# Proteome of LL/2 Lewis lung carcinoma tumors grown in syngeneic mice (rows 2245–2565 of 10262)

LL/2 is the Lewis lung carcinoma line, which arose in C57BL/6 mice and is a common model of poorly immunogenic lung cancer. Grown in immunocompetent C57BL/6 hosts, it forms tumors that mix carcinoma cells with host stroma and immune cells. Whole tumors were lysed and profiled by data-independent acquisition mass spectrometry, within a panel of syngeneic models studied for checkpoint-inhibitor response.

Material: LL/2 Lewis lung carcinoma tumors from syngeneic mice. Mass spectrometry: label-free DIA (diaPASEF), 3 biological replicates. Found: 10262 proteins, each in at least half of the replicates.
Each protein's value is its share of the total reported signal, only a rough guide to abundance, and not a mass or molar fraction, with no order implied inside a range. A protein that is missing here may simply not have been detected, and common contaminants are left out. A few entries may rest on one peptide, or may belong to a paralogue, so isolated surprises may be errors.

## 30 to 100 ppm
Aarsd1 Alanyl-tRNA editing protein Aarsd1
Aatf Protein AATF
Abcb10 ATP-binding cassette sub-family B member 10, mitochondrial
Abcc4 ATP-binding cassette sub-family C member 4
Abracl Costars family protein ABRACL
Adam9 Disintegrin and metalloproteinase domain-containing protein 9
Adprh ADP-ribosylhydrolase ARH1
Agpat2 1-acyl-sn-glycerol-3-phosphate acyltransferase beta
Ahctf1 Protein ELYS
Akap1 A-kinase anchor protein 1, mitochondrial
Akr1b8 Aldose reductase-related protein 2
Alad Delta-aminolevulinic acid dehydratase
Aldh3b1 Aldehyde dehydrogenase family 3 member B1
Alg10b Dol-P-Glc:Glc(2)Man(9)GlcNAc(2)-PP-Dol alpha-1,2-glucosyltransferase
Ano10 Anoctamin-10
Ap1s1 AP-1 complex subunit sigma-1A
Ap3s1 AP-3 complex subunit sigma-1
Arhgef1 Rho guanine nucleotide exchange factor 1
Arhgef7 Rho guanine nucleotide exchange factor 7
Arrb2 Beta-arrestin-2
As3mt Arsenite methyltransferase
Ass1 Argininosuccinate synthase
Atp6ap1 V-type proton ATPase subunit S1
Atxn2l Ataxin-2-like protein
Bag3 BAG family molecular chaperone regulator 3
Bcap29 B-cell receptor-associated protein 29
Bgn Biglycan
Bphl Serine hydrolase BPHL
Btf3l4 Transcription factor BTF3 homolog 4
Cadm1 Cell adhesion molecule 1
Carm1 Histone-arginine methyltransferase CARM1
Cars1 Cysteine--tRNA ligase, cytoplasmic
Casp1 Caspase-1
Cbr1 Carbonyl reductase [NADPH] 1
Cbr4 3-oxoacyl-[acyl-carrier-protein] reductase
Ccar2 Cell cycle and apoptosis regulator protein 2
Ccdc127 Coiled-coil domain-containing protein 127
Cd48 CD48 antigen
Cd93 Complement component C1q receptor
Cdc16 Cell division cycle protein 16 homolog
Cdc40 Pre-mRNA-processing factor 17
Cdk5 Cyclin-dependent kinase 5
Celf1 CUGBP Elav-like family member 1
Cers5 Ceramide synthase 5
Cfdp1 Craniofacial development protein 1
Chd4 Chromodomain-helicase-DNA-binding protein 4
Chil3 Chitinase-like protein 3
Chmp1b1 Charged multivesicular body protein 1B1
Chmp2a Charged multivesicular body protein 2a
Chrna4 Neuronal acetylcholine receptor subunit alpha-4
Cisd3 CDGSH iron-sulfur domain-containing protein 3, mitochondrial
Clic4 Chloride intracellular channel protein 4
Clybl Citramalyl-CoA lyase, mitochondrial
Cmtr1 Cap-specific mRNA (nucleoside-2'-O-)-methyltransferase 1
Cnot1 CCR4-NOT transcription complex subunit 1
Cops5 COP9 signalosome complex subunit 5
Coro7 Coronin-7
Cpsf2 Cleavage and polyadenylation specificity factor subunit 2
Cpsf7 Cleavage and polyadenylation specificity factor subunit 7
Crkl Crk-like protein
Crnkl1 Crooked neck-like protein 1
Csnk1a1 Casein kinase I isoform alpha
Csnk1d Casein kinase I isoform delta
Ctnnb1 Catenin beta-1
Ctnnbl1 Beta-catenin-like protein 1
Cyth4 Cytohesin-4
Dcaf13 DDB1- and CUL4-associated factor 13
Dctn1 Dynactin subunit 1
Dctn5 Dynactin subunit 5
Dcun1d1 DCN1-like protein 1
Ddrgk1 DDRGK domain-containing protein 1
Ddx41 Probable ATP-dependent RNA helicase DDX41
Decr2 Peroxisomal 2,4-dienoyl-CoA reductase [(3E)-enoyl-CoA-producing]
Derl2 Derlin-2
Dimt1 Dimethyladenosine transferase
Dlg1 Disks large homolog 1
Dnajb12 DnaJ homolog subfamily B member 12
Dok1 Docking protein 1
Dync1li2 Cytoplasmic dynein 1 light intermediate chain 2
Ebna1bp2 Probable rRNA-processing protein EBP2
Elp3 Elongator complex protein 3
Eps8 Epidermal growth factor receptor kinase substrate 8
Eps8l1 Epidermal growth factor receptor kinase substrate 8-like protein 1
Ercc3 General transcription and DNA repair factor IIH helicase/translocase subunit XPB
Esf1 ESF1 homolog
Exosc1 Exosome complex component CSL4
Exosc4 Exosome complex component RRP41
Faf1 FAS-associated factor 1
Fam20b Glycosaminoglycan xylosylkinase
Fam210a Protein FAM210A
Fam3c Protein FAM3C
Fcgr4 Low affinity immunoglobulin gamma Fc region receptor III-A
Fhod1 FH1/FH2 domain-containing protein 1
Fkbp8 Peptidyl-prolyl cis-trans isomerase FKBP8
Folr2 Folate receptor beta
Frg1 Protein FRG1
Galns N-acetylgalactosamine-6-sulfatase
Gatd1 Glutamine amidotransferase-like class 1 domain-containing protein 1
Gcsh Glycine cleavage system H protein, mitochondrial
Glmp Glycosylated lysosomal membrane protein
Gm2a Ganglioside GM2 activator
Gphn Gephyrin
Gpx8 Probable glutathione peroxidase 8
Grwd1 Glutamate-rich WD repeat-containing protein 1
Hbb-y Hemoglobin subunit epsilon-Y2
Hexa Beta-hexosaminidase subunit alpha
Hibch 3-hydroxyisobutyryl-CoA hydrolase, mitochondrial
Hk3 Hexokinase-3
Hsd17b7 3-keto-steroid reductase/17-beta-hydroxysteroid dehydrogenase 7
Hspa12b Heat shock 70 kDa protein 12B
Hspbp1 Hsp70-binding protein 1
Igbp1 Immunoglobulin-binding protein 1
Ilk Scaffold protein ILK
Imp3 U3 small nucleolar ribonucleoprotein protein IMP3
Irf2bp2 Interferon regulatory factor 2-binding protein 2
Isg15 Ubiquitin-like protein ISG15
Itm2b Integral membrane protein 2B
Jak1 Tyrosine-protein kinase JAK1
Kdsr 3-ketodihydrosphingosine reductase
Kif2c Kinesin-like protein KIF2C
Kif3a Kinesin-like protein KIF3A
Kif3b Kinesin-like protein KIF3B
Ktn1 Kinectin
Lactb Serine beta-lactamase-like protein LACTB, mitochondrial
Lama4 Laminin subunit alpha-4
Lmbrd1 Lysosomal cobalamin transport escort protein LMBD1
Ltf Lactotransferrin
Lypla2 Acyl-protein thioesterase 2
Lzic Protein LZIC
Lztfl1 Leucine zipper transcription factor-like protein 1
Macf1 Microtubule-actin cross-linking factor 1, isoforms 1/2/3/4
Mak16 Protein MAK16 homolog
Map2k1 Dual specificity mitogen-activated protein kinase kinase 1
Mapk14 Mitogen-activated protein kinase 14
Mavs Mitochondrial antiviral-signaling protein
Mep1b Meprin A subunit beta
Mfn1 Mitofusin-1
Mfsd1 Lysosomal dipeptide transporter MFSD1
Mgat1 Alpha-1,3-mannosyl-glycoprotein 2-beta-N-acetylglucosaminyltransferase
Mia2 Melanoma inhibitory activity protein 2
Mix23 Protein MIX23
Mki67 Proliferation marker protein Ki-67
Mlkl Mixed lineage kinase domain-like protein
Mms19 MMS19 nucleotide excision repair protein homolog
Mon2 Protein MON2 homolog
Mre11 Double-strand break repair protein MRE11
Mrpl11 Large ribosomal subunit protein uL11m
Mrpl19 Large ribosomal subunit protein bL19m
Mrpl2 Large ribosomal subunit protein uL2m
Mrpl4 Large ribosomal subunit protein uL4m
Mrpl47 Large ribosomal subunit protein uL29m
Mrpl49 Large ribosomal subunit protein mL49
Mrpl53 Large ribosomal subunit protein mL53
Mrps18a Large ribosomal subunit protein mL66
Mrps25 Small ribosomal subunit protein mS25
Mrps35 Small ribosomal subunit protein mS35
Mrps7 Small ribosomal subunit protein uS7m
Msh2 DNA mismatch repair protein Msh2
Msr1 Macrophage scavenger receptor types I and II
Msto1 Protein misato homolog 1
Mt-Cyb Cytochrome b
Mta1 Metastasis-associated protein MTA1
Mtor Serine/threonine-protein kinase mTOR
Mug1 Murinoglobulin-1
Mycbp c-Myc-binding protein
Myef2 Myelin expression factor 2
Myo5a Unconventional myosin-Va
Naxd ATP-dependent (S)-NAD(P)H-hydrate dehydratase
Ncf2 Neutrophil cytosol factor 2
Ndufa12 NADH dehydrogenase [ubiquinone] 1 alpha subcomplex subunit 12
Ndufa3 NADH dehydrogenase [ubiquinone] 1 alpha subcomplex subunit 3
Necap2 Adaptin ear-binding coat-associated protein 2
Nek7 Serine/threonine-protein kinase Nek7
Nenf Neudesin
Nhej1 Non-homologous end-joining factor 1
Nid2 Nidogen-2
Nle1 Notchless protein homolog 1
Nmt1 Glycylpeptide N-tetradecanoyltransferase 1
Nmt2 Glycylpeptide N-tetradecanoyltransferase 2
Nod2 Nucleotide-binding oligomerization domain-containing protein 2
Nop14 Nucleolar protein 14
Notch2 Neurogenic locus notch homolog protein 2
Npc1 NPC intracellular cholesterol transporter 1
Nsun5 28S rRNA (cytosine-C(5))-methyltransferase
Nt5c 5'(3')-deoxyribonucleotidase, cytosolic type
Nup214 Nuclear pore complex protein Nup214
Nup58 Nucleoporin p58/p45
Osbp Oxysterol-binding protein 1
Osbpl9 Oxysterol-binding protein-related protein 9
Ostf1 Osteoclast-stimulating factor 1
Paip1 Polyadenylate-binding protein-interacting protein 1
Pam16 Mitochondrial import inner membrane translocase subunit TIM16
Papola Poly(A) polymerase alpha
Pdcl3 Phosducin-like protein 3
Pde9a High affinity cGMP-specific 3',5'-cyclic phosphodiesterase 9A
Pdxdc1 Pyridoxal-dependent decarboxylase domain-containing protein 1
Pex14 Peroxisomal membrane protein PEX14
Phc2 Polyhomeotic-like protein 2
Phpt1 14 kDa phosphohistidine phosphatase
Pi4k2a Phosphatidylinositol 4-kinase type 2-alpha
Pi4k2b Phosphatidylinositol 4-kinase type 2-beta
Pigt GPI-anchor transamidase component PIGT
Pip4p2 Type 2 phosphatidylinositol 4,5-bisphosphate 4-phosphatase
Plrg1 Pleiotropic regulator 1
Plvap Plasmalemma vesicle-associated protein
Pml Protein PML
Polr1f DNA-directed RNA polymerase I subunit RPA43
Polr2c DNA-directed RNA polymerase II subunit RPB3
Polr2e DNA-directed RNA polymerases I, II, and III subunit RPABC1
Pom121 Nuclear envelope pore membrane protein POM 121
Ppm1b Protein phosphatase 1B
Ppme1 Protein phosphatase methylesterase 1
Ppp1r21 Protein phosphatase 1 regulatory subunit 21
Ppp2r5e Serine/threonine-protein phosphatase 2A 56 kDa regulatory subunit epsilon isoform
Ppp3r1 Calcineurin subunit B type 1
Ppp4c Serine/threonine-protein phosphatase 4 catalytic subunit
Ppp5c Serine/threonine-protein phosphatase 5
Prkaa1 5'-AMP-activated protein kinase catalytic subunit alpha-1
Prodh Proline dehydrogenase 1, mitochondrial
Prpf38b Pre-mRNA-splicing factor 38B
Prps2 Ribose-phosphate pyrophosphokinase 2
Prrx2 Paired mesoderm homeobox protein 2
Prune1 Exopolyphosphatase PRUNE1
Psip1 PC4 and SFRS1-interacting protein
Psmd9 26S proteasome non-ATPase regulatory subunit 9
Ptgfrn Prostaglandin F2 receptor negative regulator
Ptma Prothymosin alpha
Ptpra Receptor-type tyrosine-protein phosphatase alpha
Pus1 Pseudouridylate synthase 1 homolog
Pwp1 Periodic tryptophan protein 1 homolog
Pycr1 Pyrroline-5-carboxylate reductase 1, mitochondrial
Q3UE31 Uncharacterized protein KIAA0930 homolog
Rab3d Ras-related protein Rab-3D
Rab4b Ras-related protein Rab-4B
Rad50 DNA repair protein RAD50
Ralgapa1 Ral GTPase-activating protein subunit alpha-1
Ranbp3 Ran-binding protein 3
Rap2c Ras-related protein Rap-2c
Rbm12 RNA-binding protein 12
Rbm15 RNA-binding protein 15
Rbm17 Splicing factor 45
Rbm22 Pre-mRNA-splicing factor RBM22
Rdh10 Retinol dehydrogenase 10
Rela Transcription factor p65
Rfc3 Replication factor C subunit 3
Rheb GTP-binding protein Rheb
Rragb Ras-related GTP-binding protein B
Rragd Ras-related GTP-binding protein D
Rrm1 Ribonucleoside-diphosphate reductase large subunit
Rrm2 Ribonucleoside-diphosphate reductase subunit M2
RtcA RNA 3'-terminal phosphate cyclase
Sart1 U4/U6.U5 tri-snRNP-associated protein 1
Sart3 Spliceosome associated factor 3, U4/U6 recycling protein
Scamp2 Secretory carrier-associated membrane protein 2
Scrib Protein scribble homolog
Serinc3 Serine incorporator 3
Sh3pxd2b SH3 and PX domain-containing protein 2B
Sigirr Single Ig IL-1-related receptor
Skic8 Superkiller complex protein 8
Slc12a7 Solute carrier family 12 member 7
Slc12a9 Solute carrier family 12 member 9
Slc27a4 Long-chain fatty acid transport protein 4
Slc43a2 Large neutral amino acids transporter small subunit 4
Slc66a3 Solute carrier family 66 member 3
Smad1 Mothers against decapentaplegic homolog 1
Smap2 Stromal membrane-associated protein 2
Smcr8 Guanine nucleotide exchange protein SMCR8
Smpdl3b Acid sphingomyelinase-like phosphodiesterase 3b
Snx17 Sorting nexin-17
Son Protein SON
Spag9 C-Jun-amino-terminal kinase-interacting protein 4
Spg21 Maspardin
Spry4 Protein sprouty homolog 4
Stag1 Cohesin subunit SA-1
Strn Striatin
Strn3 Striatin-3
Stx18 Syntaxin-18
Stxbp1 Syntaxin-binding protein 1
Stxbp3 Syntaxin-binding protein 3
Supt6h Transcription elongation factor SPT6
Syne3 Nesprin-3
Tapbpl Tapasin-related protein
Tbc1d15 TBC1 domain family member 15
Tbrg4 FAST kinase domain-containing protein 4
Timm8b Mitochondrial import inner membrane translocase subunit Tim8 B
Tjp1 Tight junction protein 1
Tm4sf1 Transmembrane 4 L6 family member 1
Tmem106b Transmembrane protein 106B
Tmem11 Transmembrane protein 11, mitochondrial
Tmem126a Transmembrane protein 126A
Tmem258 Dolichyl-diphosphooligosaccharide--protein glycosyltransferase subunit TMEM258
Tmem63a Mechanosensitive cation channel TMEM63A
Tmem97 Sigma intracellular receptor 2
Tmx2 Thioredoxin-related transmembrane protein 2
Tomm22 Mitochondrial import receptor subunit TOM22 homolog
Trip12 E3 ubiquitin-protein ligase TRIP12
Trip13 Pachytene checkpoint protein 2 homolog
Trmt10c tRNA methyltransferase 10 homolog C
Tspan31 Tetraspanin-31
Tyw1 S-adenosyl-L-methionine-dependent tRNA 4-demethylwyosine synthase TYW1
Ube2v2 Ubiquitin-conjugating enzyme E2 variant 2
Ube2z Ubiquitin-conjugating enzyme E2 Z
Ubl4a Ubiquitin-like protein 4A
Ufd1 Ubiquitin recognition factor in ER-associated degradation protein 1
Vcam1 Vascular cell adhesion protein 1
Vkorc1l1 Vitamin K epoxide reductase complex subunit 1-like protein 1
Vma22 Vacuolar ATPase assembly protein VMA22
Vmp1 Vacuole membrane protein 1
Vtn Vitronectin
Wdr26 WD repeat-containing protein 26
Wdr48 WD repeat-containing protein 48
Wdr74 WD repeat-containing protein 74
Wdr77 Methylosome protein WDR77
Xpnpep3 Xaa-Pro aminopeptidase 3
Xpo7 Exportin-7
Xrcc6 X-ray repair cross-complementing protein 6
Yars2 Tyrosine--tRNA ligase, mitochondrial
Zc3h11a Zinc finger CCCH domain-containing protein 11A
Zc3hav1 Zinc finger CCCH-type antiviral protein 1
Zc3hc1 Zinc finger C3HC-type protein 1
Zcchc9 Zinc finger CCHC domain-containing protein 9